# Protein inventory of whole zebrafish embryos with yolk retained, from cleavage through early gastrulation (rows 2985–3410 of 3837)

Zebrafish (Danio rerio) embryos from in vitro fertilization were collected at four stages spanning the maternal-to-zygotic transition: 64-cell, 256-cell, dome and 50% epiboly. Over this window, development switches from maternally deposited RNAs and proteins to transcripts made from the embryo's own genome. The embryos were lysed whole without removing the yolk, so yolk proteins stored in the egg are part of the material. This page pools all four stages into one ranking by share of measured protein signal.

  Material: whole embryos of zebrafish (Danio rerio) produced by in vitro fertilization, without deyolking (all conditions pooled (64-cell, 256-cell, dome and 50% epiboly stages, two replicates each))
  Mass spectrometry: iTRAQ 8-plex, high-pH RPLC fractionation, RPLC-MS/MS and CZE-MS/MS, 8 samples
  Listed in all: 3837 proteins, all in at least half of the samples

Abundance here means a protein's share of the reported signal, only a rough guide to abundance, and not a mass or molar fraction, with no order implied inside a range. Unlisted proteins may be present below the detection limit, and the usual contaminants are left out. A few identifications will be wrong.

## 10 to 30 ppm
  A0A0G2KGM8
  A0A0G2KGW1
  A0A0G2KPR3
  A0A0G2KSN1
  A0A0G2KV14
  A0A0G2KW52
  A0A0G2L8K5
  A0A0G2L969
  A0A0G2LAC3
  A0A0R4IAH3
  A0A0R4IBB9
  A0A0R4IBD8
  A0A0R4ID97
  A0A0R4IEI5
  A0A0R4IFA2
  A0A0R4IID7
  A0A0R4IJS1
  A0A0R4IKT0
  A0A0R4IQE9
  A0A0R4IR17
  A0A0R4IRB5
  A0A0R4IRQ4
  A0A0R4IT04
  A0A0R4IU19
  A0A0R4IV90
  A0A0R4IXL2
  A0A0R4IY13
  A0A0R4IZL7
  A0A140LFS8
  A0A1L1QZB6
  A0A286YB77
  A0A2R8PV91
  A0A2R8PXH2
  A0A2R8PZC2
  A0A2R8Q086
  A0A2R8Q1W8
  A0A2R8Q6N1
  A0A2R8QI77
  A0A2R8QNH5
  A0A2R8QP54
  A0A2R8QR15
  A0A2R8S0G2
  A2CEN1
  A3KQ59
  A5PMY4
  A5WUR0
  A8WGN2
  aaas – Achalasia, adrenocortical insufficiency, alacrimia [Q6NW98]
  abcb6a – ATP-binding cassette sub-family B member 6 [F1QCK2]
  acaa1 – 3-ketoacyl-CoA thiolase, peroxisomal [Q6GQN6]
  acot8 – Acyl-coenzyme A thioesterase 8 [Q5XJP9]
  acss2 – Propionate--CoA ligase [F1QAA7]
  adipor1a – Adiponectin receptor 1a [F1QJJ9]
  adprh – ADP-ribosylarginine hydrolase [Q6DBR3]
  agpat5 – 1-acyl-sn-glycerol-3-phosphate acyltransferase epsilon [F1QDN6]
  akap12b – A kinase (PRKA) anchor protein 12b [F2Z4T4]
  ankha – ANKH inorganic pyrophosphate transport regulator a [F1Q528]
  ankrd28b – Ankyrin repeat domain 28b [E9QBZ2]
  ap1m1 – AP-1 complex subunit mu-1 [A0A0R4IRS1]
  arb2a – Cotranscriptional regulator ARB2A homolog [Q7T297]
  arfip2b – ADP-ribosylation factor-interacting protein 2b [Q567G5]
  arhgap17b – Rho GTPase-activating protein 17 [A0A2R8Q971]
  arid2 – AT-rich interactive domain 2 (ARID, RFX-like) [F6NXG0]
  arl1 – ADP-ribosylation factor-like protein 1 [Q6DGK1]
  ascc2 – Activating signal cointegrator 1 complex subunit 2 [A2CEX4]
  atad1b – Outer mitochondrial transmembrane helix translocase [Q503W7]
  atf1 – Activating transcription factor 1 [Q7T351]
  atg101 – Autophagy-related protein 101 [Q3B736]
  atg13 – Autophagy-related protein 13 [Q7SYE0]
  atg2a – Autophagy-related protein 2 homolog A [A0A0R4IKT5]
  atpaf2 – ATP synthase mitochondrial F1 complex assembly factor 2 [A3KP55]
  atxn2 – Ataxin-2 [A2CF31]
  aven – Apoptosis, caspase activation inhibitor [F1R220]
  B0S731
  B0UY40
  b4galnt1a – Beta-1,4 N-acetylgalactosaminyltransferase [A1L229]
  B8A4E7
  B8A5D8
  B8JIQ0
  B8JLR8
  bace2 – Beta-secretase 2 [Q5XJ89]
  birc6 – Dual E2 ubiquitin-conjugating enzyme/E3 ubiquitin-protein ligase BIRC6 [X1WF03]
  bltp3b – UHRF1-binding protein 1-like [Q5RGW0]
  bnip1b – BCL2-interacting protein 1b [A0A0R4IG59]
  bop1 – Ribosome biogenesis protein bop1 [A0JMQ0]
  btc – Probetacellulin [A0A0R4INZ6]
  c1galt1c1 – C1GALT1-specific chaperone 1 [E7FBK8]
  ccdc47 – PAT complex subunit CCDC47 [Q66I12]
  ccdc88c – Protein Daple [A0A2R8QCI3]
  ccnh – Cyclin-H [A2BGI0]
  cdc7 – non-specific serine/threonine protein kinase [B0UYH9]
  cdk12 – Cyclin-dependent kinase 12 [F1R6Y1]
  cdk5 – Cell division protein kinase 5 [Q9DE44]
  cdkn3 – Cyclin-dependent kinase inhibitor 3 [B8A6D9]
  cdt1 – Chromatin licensing and DNA replication factor 1 [E7F2R5]
  cert1 – Ceramide transfer protein [Q5M7Y0]
  ces3 – Carboxylic ester hydrolase [Q1LUZ9]
  cgn – Cingulin [Q1L8T5]
  chd8 – Chromodomain-helicase-DNA-binding protein 8 [B0R0I6]
  chmp1a – Charged multivesicular body protein 1a [Q6PHF0]
  chmp1b – Charged multivesicular body protein 1b [Q7ZVB1]
  chmp3 – Charged multivesicular body protein 3 [Q6NY88]
  clcn5a – Chloride channel protein [X1WEF7]
  cldnd – Claudin-like protein ZF-A89 [Q9YH91]
  clptm1 – Putative lipid scramblase CLPTM1 [Q6DEL2]
  coa4 – Cytochrome c oxidase assembly factor 4 homolog, mitochondrial [E7F2T5]
  cog6 – Conserved oligomeric Golgi complex subunit 6 [A0A0R4IS45]
  coil – Coilin [B0S7K8]
  cops2 – COP9 signalosome complex subunit 2 [Q6IQT4]
  cox15 – Cytochrome c oxidase assembly homolog 15 (yeast) [F1R355]
  cpt1aa – carnitine O-palmitoyltransferase [Q1MTA9]
  crad – Capping protein inhibiting regulator of actin dynamics [Q5RG44]
  csnk1g2b – non-specific serine/threonine protein kinase [B0S603]
  cth1 – mRNA decay activator protein ZFP36 [Q9PU62]
  ctsla – Cathepsin La [A5WVL6]
  custos – Protein CUSTOS [A9C3N6]
  cutc – Copper homeostasis protein cutC homolog [Q5XJE1]
  ddx42 – ATP-dependent RNA helicase DDX42 [F1QSB8]
  dguok – deoxyguanosine kinase [A5WUY2]
  dhrs13b.1 – Dehydrogenase/reductase (SDR family) member 13b.1 [Q6DBT2]
  dnase2 – Deoxyribonuclease-2-alpha [B0JZP5]
  dpf2l – D4, zinc and double PHD fingers family 2,-like [Q58E00]
  dph7 – Diphthine methyltransferase [A3KNN6]
  dscc1 – Sister chromatid cohesion protein DCC1 [Q66I84]
  E7EXY4
  E7F260
  E7F8M9
  E7FCK8
  eaf2 – ELL-associated factor 2 [Q6IQU8]
  ecm1a – Extracellular matrix protein 1 [A0A0R4IMZ6]
  ecsit – Evolutionarily conserved signaling intermediate in Toll pathway, mitochondrial [Q08CK1]
  eif1ad – Probable RNA-binding protein EIF1AD [Q7SY07]
  eif1b – Eukaryotic Translation initiation factor 1B [Q7ZW93]
  eif4e1b – Eukaryotic translation initiation factor 4E-1B [Q9PW28]
  eif4ebp3l – Eukaryotic translation initiation factor 4E-binding protein 3-like [Q98TT6]
  elp4 – Elongator complex protein 4 [Q566Y1]
  ercc2 – General transcription and DNA repair factor IIH helicase subunit XPD [F1Q5E7]
  exoc7 – Exocyst complex component 7 [E7FC72]
  exosc2 – Exosome complex component RRP4 [F8W3K6]
  exosc3 – Exosome complex component RRP40 [Q4KMD2]
  F1Q5E5
  F1Q603
  F1Q8U0
  F1Q9F6
  F1QA18
  F1QCV9
  F1QEZ7
  F1QFS3
  F1QHH2
  F1QHZ4
  F1QK90
  F1QKS5
  F1QLS7
  F1QLZ8
  F1QMK6
  F1QMR6
  F1QNW1
  F1QPB5
  F1QR61
  F1QSW0
  F1QTW7
  F1QVP8
  F1QX79
  F1QXC3
  F1R0U5
  F1R1C3
  F1R1E9
  F1R356
  F1R417
  F1R801
  F1R8Z3
  F1R9B4
  F1R9L7
  F1R9P0
  F1RAD9
  F1RAE9
  F1RB36
  F1RCN3
  F1RE99
  fam98a – Family with sequence similarity 98 member A [X1WEE6]
  fibpb – Acidic fibroblast growth factor intracellular-binding protein B [Q6T938]
  fkbp15b – peptidylprolyl isomerase [A0A0R4IUL0]
  fn1b – Fibronectin [A2CEW3]
  fnbp4 – Formin-binding protein 4 [F1QGN0]
  frmd8 – FERM domain-containing protein 8 [E7F221]
  G1K2M1
  G1K2X4
  gabpa – GA-binding protein alpha chain [Q9I9E8]
  gdap2 – Ganglioside-induced differentiation-associated protein 2 [Q66HX8]
  gfm2 – Ribosome-releasing factor 2, mitochondrial [A0JMI9]
  gipc2 – GAIP c-terminus interacting protein 2 [Q7ZV93]
  gkup – Glucuronokinase with putative uridyl pyrophosphorylase [F6NZ60]
  glula – Glutamine synthetase [Q7T2P7]
  gmppab – Mannose-1-phosphate guanylyltransferase regulatory subunit alpha-B [Q7SXP8]
  gnao1a – Guanine nucleotide-binding protein G(o) subunit alpha [Q6PBP1]
  gnl1 – Guanine nucleotide-binding protein-like 1 [Q1LXP8]
  gosr1 – Golgi SNAP receptor complex member 1 [E9QH18]
  gphna – Gephyrin [D3KYK7]
  gpn3 – GPN-loop GTPase 3 [Q6ZM63]
  h6pd – GDH/6PGL endoplasmic bifunctional protein [E7FGT2]
  haus1 – HAUS augmin-like complex subunit 1 [F1QWF9]
  haus6 – HAUS augmin-like complex subunit 6 [A0JMF7]
  hdhd2 – Haloacid dehalogenase-like hydrolase domain-containing protein 2 [Q5BJJ5]
  heatr1 – HEAT repeat-containing protein 1 [Q7SY48]
  hmgn1a – Non-histone chromosomal protein HMG-14A-like [A0A0R4IWN8]
  hmgn7 – High mobility group nucleosomal-binding domain 7 [A1A5Y7]
  hnrnpl – Heterogeneous nuclear ribonucleoprotein L [Q7ZW09]
  hook1 – Protein Hook homolog 1 [Q5TZ80]
  hyi – Putative hydroxypyruvate isomerase [Q7T3H9]
  idi1 – isopentenyl-diphosphate Delta-isomerase [F1QVG2]
  ifrd2 – Interferon-related developmental regulator 2 [A0A0R4IV16]
  ift140 – Intraflagellar transport 140 homolog (Chlamydomonas) [F1QG20]
  ift43 – Intraflagellar transport protein 43 homolog [E7F555]
  ints10 – Integrator complex subunit 10 [Q6TNU3]
  ints9 – Integrator complex subunit 9 [Q08BB6]
  ipo13b – Importin-13 [F1Q9F5]
  itm2ba – Integral membrane protein 2 [Q803H7]
  itm2cb – Integral membrane protein 2 [Q7SYK5]
  K7DYM5
  kcmf1 – E3 ubiquitin-protein ligase KCMF1 [Q7T321]
  kif13bb – Kinesin family member 13Bb [E7F084]
  lamtor1 – Ragulator complex protein LAMTOR1 [E7FBZ6]
  lmf2a – Lipase maturation factor [B3DK37]
  LOC100001620 – N-acyl-aliphatic-L-amino acid amidohydrolase [E7EXK9]
  LOC100005008 – Arf-GAP with Rho-GAP domain, ANK repeat and PH domain-containing protein 1 [E7F871]
  LOC561325 – Thiosulfate sulfurtransferase/rhodanese-like domain-containing protein 1 [A0A0G2KNS1]
  lpcat4 – Lysophosphatidylcholine acyltransferase 4 [F1QD35]
  lsm6 – U6 snRNA-associated Sm-like protein LSm6 [Q6IMW9]
  lsp1b – Lymphocyte specific protein 1 b isoform 1 [A0A0G2KYR2]
  maea – E3 ubiquitin-protein transferase MAEA [Q7SXR3]
  map2k4b – mitogen-activated protein kinase kinase [A4UU31]
  map3k4 – Mitogen-activated protein kinase kinase kinase 4 [A0A0R4IK63]
  map4k5 – Mitogen-activated protein kinase kinase kinase kinase [B8A6G9]
  mapre1b – Microtubule-associated protein RP/EB family member 1 [Q6NUY9]
  mat2b – Methionine adenosyltransferase 2 subunit beta [Q5BJJ6]
  matr3l1.2 – Matrin 3-like 1.1 [Q800H6]
  mcfd2 – Mcfd2 protein [Q5XJ39]
  mcm10 – Protein MCM10 homolog [Q5RHY1]
  med11 – Mediator of RNA polymerase II transcription subunit 11 [A3KNK7]
  med21 – Mediator of RNA polymerase II transcription subunit 21 [Q7ZTI5]
  med24 – Mediator of RNA polymerase II transcription subunit 24 [Q2PW47]
  mepce – 7SK snRNA methylphosphate capping enzyme [A3KQ55]
  mettl27 – Methyltransferase-like 27 [F1QE45]
  mfap4.2 – Uncharacterized protein isoform X1 [F1QWC1]
  mfn1b – Mitofusin 1b [E7F8A3]
  mkrn2 – E3 ubiquitin-protein ligase makorin-2 [Q9DFG8]
  mmgt1 – ER membrane protein complex subunit 5 [Q6TLE4]
  mrpl14 – Large ribosomal subunit protein uL14m [Q7ZUH5]
  mrpl34 – Large ribosomal subunit protein bL34m [E9QF21]
  mrpl54 – Large ribosomal subunit protein mL54 [Q1LXI5]
  mrps12 – Small ribosomal subunit protein uS12m [E7F8G8]
  mrps24 – Small ribosomal subunit protein uS3m [Q502C1]
  naa35 – N-alpha-acetyltransferase 35, NatC auxiliary subunit [Q7T322]
  nae1 – NEDD8-activating enzyme E1 regulatory subunit [Q7SXP2]
  narfl – Cytosolic Fe-S cluster assembly factor narfl [A2RRV9]
  nbeaa – Neurobeachin [E7EZD1]
  nbn – Nibrin [Q5I2W8]
  ncapg2 – Condensin-2 complex subunit G2 [E7FH61]
  nckap1 – Nck-associated protein 1 [B0S6R1]
  ndufab1b – Acyl carrier protein [F1QCE9]
  ndufaf8 – NADH dehydrogenase [ubiquinone] 1 alpha subcomplex assembly factor 8 [U3JA56]
  neu1 – Sialidase-1 [Q1LWP9]
  nfx1 – Transcriptional repressor NF-X1 [A0A1D5NSC5]
  nherf1a – Na(+)/H(+) exchange regulatory cofactor NHE-RF [Q6P2U7]
  niban2b – Niban apoptosis regulator 2b [F1R7A2]
  noc3l – Nucleolar complex protein 3 homolog [Q6DRN3]
  nosip – Nitric oxide synthase-interacting protein [Q5U3S7]
  nsrp1 – Nuclear speckle splicing regulatory protein 1 [Q568R1]
  nup35 – Nucleoporin NUP35 [Q6P6X9]
  nup54 – Nucleoporin 54 [Q6NYN9]
  nxf1b – Nuclear RNA export factor 1 [F1Q7H6]
  papss1 – 3'-phosphoadenosine 5'-phosphosulfate synthase 1 [B3DJF3]
  pard3ba – Par-3 family cell polarity regulator beta a [A0A0H2UKQ5]
  pargl – poly(ADP-ribose) glycohydrolase [A0A0R4ITH7]
  pcnp – PEST proteolytic signal-containing nuclear protein [B8JKH9]
  pfdn5 – Prefoldin subunit 5 [A9JT16]
  pfdn6 – Prefoldin subunit 6 [Q7SX94]
  pgls – 6-phosphogluconolactonase [F1R0C0]
  pgm2l1 – Glucose 1,6-bisphosphate synthase [B7ZVE8]
  phf10 – PHD finger protein 10 [Q6NWE1]
  phkb – Phosphorylase b kinase regulatory subunit [F8W2U7]
  phyhd1 – Phytanoyl-CoA dioxygenase domain-containing protein 1 [Q5U3U0]
  pih1d1 – PIH1 domain-containing protein 1 [Q1RM55]
  plscr3b – Phospholipid scramblase [Q6NY24]
  poglut2 – Protein O-glucosyltransferase 2 [Q7ZVE6]
  polr3a – DNA-directed RNA polymerase subunit [A0A0R4IV41]
  polr3e – DNA-directed RNA polymerase III subunit RPC5 isoform X1 [F1R866]
  ppil3 – Peptidyl-prolyl cis-trans isomerase [Q6IQL3]
  ppil4 – Peptidyl-prolyl cis-trans isomerase [A5PM92]
  ppm1ab – protein-serine/threonine phosphatase [Q5TZI2]
  ppm1lb – Protein phosphatase 1L [F1QD96]
  ppp2r3b – Protein phosphatase 2, regulatory subunit B'', beta [B0S5T6]
  ppp2r5cb – Serine/threonine protein phosphatase 2A regulatory subunit [A4QP33]
  ppt2a.2 – palmitoyl-CoA hydrolase [X1WG38]
  prc1a – Protein regulator of cytokinesis 1a [A0A0R4IC50]
  prkacaa – cAMP-dependent protein kinase catalytic subunit alpha [A3KMS9]
  prkcda – Protein kinase C delta type [Q7ZUC5]
  prpf31 – U4/U6 small nuclear ribonucleoprotein Prp31 [Q7SXM7]
  psmd10 – 26S proteasome non-ATPase regulatory subunit 10 [Q6TGV5]
  psmg1 – Proteasome assembly chaperone 1 [Q6DG91]
  ptges2 – Prostaglandin E synthase 2 [Q7ZUC7]
  ptges3a – Prostaglandin E synthase 3 [Q7SZQ8]
  ptk2ab – Focal adhesion kinase 1 [A0A2R8RR02]
  pym1 – Partner of Y14 and mago [Q6PH11]
  Q0P3X7 – Synaptic plasticity regulator PANTS
  Q1LVK0
  Q1LWU6
  Q503K1
  Q5TZE9
  Q6NYQ9
  Q6P0H4
  Q6ZM82
  qdpra – Dihydropteridine reductase [A7YT77]
  qtrt1 – Queuine tRNA-ribosyltransferase catalytic subunit 1 [Q7SYK1]
  rab3da – Ras-related protein Rab-3 [F6NMA7]
  rab5aa – small monomeric GTPase [Q7ZUW5]
  rab9a – small monomeric GTPase [Q0P458]
  rabif – Guanine nucleotide exchange factor MSS4 [Q6DGQ2]
  rad21a – Double-strand-break repair protein rad21 homolog A [Q6TEL1]
  ralgapb – Ral GTPase-activating protein subunit beta [A0A286Y9P2]
  rbm4.2 – RNA-binding motif protein 4.2 [F1Q7F8]
  recql4 – ATP-dependent DNA helicase Q4 [E7F2M7]
  rer1 – Protein RER1 [Q6PE45]
  rhogc – Rho-related GTP-binding protein RhoG [Q803L7]
  rhot2 – Mitochondrial Rho GTPase 2 [Q32LU1]
  rmi1 – RecQ-mediated genome instability protein 1 [Q7ZVM9]
  rnf41 – E3 ubiquitin-protein ligase NRDP1 [Q7ZW16]
  rpap1 – RNA polymerase II-associated protein 1 [E7FGQ5]
  rprd1b – Regulation of nuclear pre-mRNA domain-containing 1B [Q7ZUK9]
  rps29 – Small ribosomal subunit protein uS14 [Q6Q419]
  rsu1 – Ras suppressor protein 1 [A0A0R4IKD0]
  scarb2a – Lysosome membrane protein 2a [Q8JGR8]
  scyl2 – Novel protein [Q1L881]
  sde2 – Splicing regulator SDE2 [Q7T293]
  sergef – Secretion-regulating guanine nucleotide exchange factor [F1QKS2]
  serpina7 – Thyroxine-binding globulin [F8W5C3]
  sfxn4 – Sideroflexin-4 [A8E7G5]
  sgo2 – Si:dkey-57a22.11 [B0UYN0]
  sh3yl1 – SH3 domain-containing YSC84-like protein 1 [X1WFC4]
  shdb – Src homology 2 domain containing transforming protein D [Q1LX13]
  si:ch211-198n5.11 – methylcrotonoyl-CoA carboxylase [A9C3S0]
  si:ch211-220f16.2 – Early endosome antigen 1 isoform X2 [F1R3J4]
  si:ch211-266k8.4 – Si:ch211-266k8.4 [E7EZ23]
  si:ch211-266o15.1 – Si:ch211-266o15.1 [X1WH87]
  si:ch73-173h19.3 – Si:ch73-173h19.3 [A0A0R4IL08]
  si:dkey-24l11.2 – Nucleoporin NUP42 [A0A2R8Q6F6]
  si:dkey-68o6.5 – Si:dkey-68o6.5 [A0A0R4ICN1]
  si:dkeyp-121d4.3 – Si:dkeyp-121d4.3 [E7F429]
  slc7a6os – Probable RNA polymerase II nuclear localization protein SLC7A6OS [Q5U3I2]
  slc9a7 – Sodium/hydrogen exchanger [F1QI95]
  smarcb1a – SWI/SNF-related matrix-associated actin-dependent regulator of chromatin subfamily B member 1-A [Q5U379]
  smg1 – Serine/threonine-protein kinase SMG1 [C5J7W8]
  smyd2a – N-lysine methyltransferase SMYD2-A [Q5BJI7]
  snx15 – Sorting nexin-15 [A9JT54]
  sorl1 – Sortilin-related receptor [X1WHE3]
  sp1 – Sp1 transcription factor [F1QW97]
  spra – Sepiapterin reductase [F1QWX4]
  spryd4 – SPRY domain-containing 4 [Q6DGK7]
  srd5a3 – Polyprenal reductase [Q5RIU9]
  srsf3b – Serine/arginine-rich splicing factor 3 [A5WWG4]
  st14a – Suppressor of tumorigenicity 14 protein homolog [A5PMY0]
  stag1b – Cohesin subunit SA [E7FC33]
  supt3h – SPT3 homolog, SAGA and STAGA complex component [Q6DHL1]
  surf4 – Surfeit locus protein 4 [Q7SZQ7]
  taf11 – TAF11 RNA polymerase II, TATA box-binding protein (TBP)-associated factor [A8KBY5]
  taf6 – Transcription initiation factor TFIID subunit 6 [Q66HZ5]
  taf9 – TAF9 RNA polymerase II, TATA box-binding protein (TBP)-associated factor [F1QDT4]
  tatdn2 – Deoxyribonuclease TATDN2 isoform X1 [F1QY16]
  tbc1d5 – TBC1 domain family member 5 [F1QXM3]
  tbl1xr1b – F-box-like/WD repeat-containing protein TBL1XR1b [A5WVU0]
  tdrd3 – Tudor domain-containing protein 3 [Q6NYG6]
  thoc2 – THO complex subunit 2 [F1R5B5]
  thoc7 – THO complex subunit 7 homolog [Q6DGZ3]
  tipin – TIMELESS-interacting protein [Q6DBR4]
  tle2a – Si:ch211-81i17.1 [B3DJR5]
  tm7sf3 – Transmembrane 7 superfamily member 3 [F1QC74]
  tmed1a – Transmembrane emp24 domain-containing protein 1a precursor [Q6DBT1]
  tmem209 – Transmembrane protein 209 [F6P528]
  tmem44 – Transmembrane protein 44 [F6P1P1]
  tmem59 – Transmembrane protein 59 [B0S5J2]
  tmsb4x – Thymosin beta [Q45QT2]
  tmx2b – Thioredoxin-related transmembrane protein 2-B [Q6IQC7]
  tnika – non-specific serine/threonine protein kinase [A0A0R4IEP9]
  tollip – Toll-interacting protein [Q7ZV43]
  tomm5 – Mitochondrial import receptor subunit TOM5 homolog [F6NZ76]
  tomm6 – Mitochondrial import receptor subunit TOM6 homolog [X1WBS5]
  tpcn3 – Two pore channel 3 [C4IXV6]
  tpmt.1 – thiopurine S-methyltransferase [B8JKP3]
  trappc2l – Trafficking protein particle complex subunit 2-like protein [A0A2R8S035]
  trub1 – Pseudouridylate synthase TRUB1 [B3DHG0]
  tstd3 – Sulfurtransferase [E7F1E2]
  tubgcp5 – Gamma-tubulin complex component [F1QBQ4]
  uba7 – E1 ubiquitin-activating enzyme [E7EYF3]
  ube4b – Ubiquitin conjugation factor E4 B [F1Q5A9]
  ublcp1 – Ubiquitin-like domain-containing CTD phosphatase 1 [Q6DI37]
  ubxn2a – UBX domain protein 2A [E7EY86]
  ugl – malate synthase [A0A0R4IAX5]
  ugp2a – UTP--glucose-1-phosphate uridylyltransferase [B8JMZ1]
  unc119a2 – Protein unc-119 homolog A [Q1RM42]
  vac14 – Protein VAC14 homolog [Q66L58]
  vangl2 – Vang-like protein 2 [Q8UVJ6]
  vps41 – Vacuolar protein sorting-associated protein 41 homolog [E7F590]
  vps52 – Vacuolar protein sorting-associated protein 52 homolog [A0A0R4IY52]
  vps53 – Vacuolar protein sorting-associated protein 53 homolog [F6P6T6]
  vwa8 – von Willebrand factor A domain-containing protein 8 [B0R0T1]
  washc3 – WASH complex subunit 3 [Q5RGJ6]
  wdfy1 – WD repeat and FYVE domain-containing 1 [Q4VBV0]
  wdr26 – WD repeat-containing protein 26 [Q5SP67]
  wdr37 – WD repeat-containing protein 37 [E7FEE4]
  wdr47b – WD repeat domain 47b [A0A0R4IYD3]
  wdr75 – WD repeat-containing protein 75 [Q7ZVR1]
  wdr83 – WD repeat domain-containing protein 83 [Q6DH44]
  wrn – DNA 3'-5' helicase [A0A0R4IT14]
  wwox – WW domain-containing oxidoreductase [Q803A8]
  X1WBT0
  X1WE29
  xrcc4 – DNA repair protein XRCC4 [Q6PBP2]
  ythdf2 – YTH domain-containing family protein 2 [E7F1H9]
  ywhae2 – 14-3-3 protein epsilon [Q5CZQ1]
  zfand2a – AN1-type zinc finger protein 2A [Q7SXI4]
  zfhx3a – Zinc finger homeobox protein 3 [F1Q7K3]
  zgc:114119 – Mediator of RNA polymerase II transcription subunit 30 [Q4V8V8]
  zgc:171480 – 39S ribosomal protein L55, mitochondrial [A8WHP2]
  zgc:195277 – Uncharacterized protein isoform X1 [B3DKE3]
  zgc:77739 – UPF0462 protein C4orf33 homolog [Q6P2T7]
  zwilch – Protein zwilch homolog [A5WWB6]